# N6-Threonylcarbamoyladenosine

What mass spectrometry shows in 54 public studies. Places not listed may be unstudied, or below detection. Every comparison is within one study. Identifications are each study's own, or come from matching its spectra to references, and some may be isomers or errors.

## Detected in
- urine (Homo sapiens)	7 studies
- blood plasma (Homo sapiens)	3 studies
- fruit (Solanum lycopersicum)	3 studies
- blood serum (Homo sapiens)	2 studies
- feces (Mus musculus)	2 studies
- urine (Rattus norvegicus)	2 studies
- feces (Acinonyx jubatus)	1 study
- plant tissue (Albizia julibrissin)	1 study
- cultured cells (Amycolatopsis japonicum)	1 study
- whole plant (Arabidopsis thaliana)	1 study
- plant tissue (Arundina graminifolia)	1 study
- cultured cells (Aspergillus section Flavi)	1 study
- plant tissue (Astragalus membranaceus)	1 study
- plant tissue (Begonia cucullata)	1 study
- plant tissue (Boehmeria nivea)	1 study
- plant tissue (Bombax ceiba)	1 study
- milk (Bos taurus)	1 study
- low-fat milk (Bos taurus)	1 study
- yogurt (Bos taurus)	1 study
- whole animal (Caenorhabditis elegans)	1 study
- whole worm (Caenorhabditis elegans)	1 study
- several tissues (Callistemon rigidus)	1 study
- plant tissue (Calystegia hederacea)	1 study
- plant tissue (Camellia sinensis)	1 study
- multiple tissues (Canna indica)	1 study
- plant tissue (Cinnamomum camphora)	1 study
- fruit peel (Citrus x paradisi)	1 study
- fruit pulp (Citrus x sinensis)	1 study
- radicle (Cucumis melo)	1 study
- fruit (Cucumis melo)	1 study
- plant tissue (Cycas revoluta)	1 study
- plant extract (Cyrtopodium glutiniferum)	1 study
- carrot (Daucus carota)	1 study
- plant tissue (Erythrina variegata)	1 study
- plant tissue (Euonymus alatus)	1 study
- mixed tissues (Ficus carica)	1 study
- plant tissue (Forsythia viridissima)	1 study
- plant tissue (Gardenia jasminoides)	1 study
- plant tissue (Ginkgo biloba)	1 study
- plant tissue (Hemerocallis fulva)	1 study
- breast milk (Homo sapiens)	1 study
- RKO cells (Homo sapiens)	1 study
- stool (Homo sapiens)	1 study
- meconium (Homo sapiens)	1 study
- feces (Homo sapiens)	1 study
- plant tissue (Hypericum longistylum)	1 study
- plant tissue (Ilex latifolia)	1 study
- plant tissue (Indigofera bungeana)	1 study
- whole plant (Leonurus japonicus)	1 study
- plant tissue (Lonicera japonica)	1 study
- plant tissue (Lycium chinense)	1 study
- plant tissue (Lygodium japonicum)	1 study
- thallus (Macrocystis)	1 study
- plant tissue (Manihot esculenta)	1 study
- several tissues (Marchantia polymorpha)	1 study
- several tissues (Melia azedarach)	1 study
- cultured cells (Methanococcus maripaludis)	1 study
- plant tissue (Morus alba)	1 study
- kidney (Mus musculus)	1 study
- cecum (Mus musculus)	1 study
- liver (Mus musculus)	1 study
- muscle (Mus musculus)	1 study
- large intestine lumen (Mus sp.)	1 study
- several tissues (Nephrolepis auriculata)	1 study
- plant tissue (Oenanthe javanica)	1 study
- plant tissue (Opuntia dillenii)	1 study
- flag leaf (Oryza sativa)	1 study
- leaf (Oryza sativa)	1 study
- several tissues (Osmanthus fragrans)	1 study
- plant tissue (Passiflora edulis)	1 study
- plant tissue (Perilla frutescens)	1 study
- plant tissue (Persicaria chinensis)	1 study
- whole plant tissues (Physcomitrium patens)	1 study
- plant tissue (Pinellia ternata)	1 study
- leaf (Piper)	1 study
- plant tissue (Pithecellobium dulce)	1 study
- plant tissue (Platycodon grandiflorus)	1 study
- plant tissue (Pleuropterus multiflorus)	1 study
- several tissues (Pterocarpus macrocarpus)	1 study
- several tissues (Raphanus sativus)	1 study
- blood plasma (Rattus norvegicus)	1 study
- plant tissue (Rhynchosia volubilis)	1 study
- plant tissue (Robinia pseudoacacia)	1 study
- plant tissue (Rosa multiflora)	1 study
- mixed tissues (Sagittaria trifolia)	1 study
- plant tissue (Schisandra chinensis)	1 study
- plant tissue (Scutellaria barbata)	1 study
- plant tissue (Selaginella moellendorffii)	1 study
- plant tissue (Sesbania cannabina)	1 study
- fruit core (Solanum lycopersicum)	1 study
- fruit endocarp (Solanum lycopersicum)	1 study
- leaf (Solanum lycopersicum)	1 study
- fruit mesocarp (Solanum lycopersicum)	1 study
- fruit placenta (Solanum lycopersicum)	1 study
- root (Solanum lycopersicum)	1 study
- seed (Solanum lycopersicum)	1 study
- seedling (Solanum lycopersicum)	1 study
- fruit skin (Solanum lycopersicum)	1 study
- stem (Solanum lycopersicum)	1 study
- tomato paste (Solanum lycopersicum)	1 study
- fruit (Solanum melongena)	1 study
- plant tissue (Solanum nigrum)	1 study
- tuber skin (Solanum tuberosum with Colletotrichum coccodes)	1 study
- plant tissue (Stachyurus yunnanensis)	1 study
- cultured cells (Streptomyces coelicolor)	1 study
- cultured cells (Streptomyces sp.)	1 study
- plant tissue (Tamarindus indica)	1 study
- whole plant (Taraxacum mongolicum)	1 study
- mixed tissues (Taxus wallichiana)	1 study
- mixed tissues (Toxicodendron succedaneum)	1 study
- plant tissue (Triadica sebifera)	1 study
- several tissues (Triticum aestivum)	1 study
- plant tissue (Vachellia farnesiana)	1 study
- plant tissue (Vernicia fordii)	1 study
- plant tissue (Wisteria sinensis)	1 study
- coastal seawater (microbial community)	1 study
- feces (microbial community with Mus musculus)	1 study
- infant formula (food metagenome)	1 study
- vegetable curry (food metagenome)	1 study

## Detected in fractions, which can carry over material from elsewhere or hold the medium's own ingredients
- culture medium (Caenorhabditis elegans)	1 study
- cultured cells, culture medium (Fischerella muscicola)	1 study
- cultured cells, culture medium (Leptolyngbya boryana)	1 study
- cultured cells, culture medium (Mastigocladus laminosus)	1 study
- cultured cells, culture medium (Nodularia sphaerocarpa)	1 study
- cultured cells, culture medium (Nostoc punctiforme)	1 study
- cultured cells, culture medium (Nostoc sp. PCC 7120)	1 study
- cultured cells, culture medium (Oscillatoria acuminata)	1 study
- culture medium (Paenibacillus sp.)	1 study
- cultured cells, culture medium (Phormidium molle)	1 study
- cultured cells, culture medium (Pseudo-nitzschia delicatissima)	1 study
- cultured cells, culture medium (Pseudo-nitzschia galaxiae)	1 study
- cultured cells, culture medium (Synechococcus elongatus)	1 study
- cultured cells, culture medium (Synechococcus sp.)	1 study
- cultured cells, culture medium (Synechocystis sp.)	1 study
- cultured cells, mRNA-enriched RNA (Thermococcus sp. AM4)	1 study
- cultured cells, culture medium (Tolypothrix tenuis)	1 study
- stromatolite barrage pool water, dissolved organic matter (microbial community)	1 study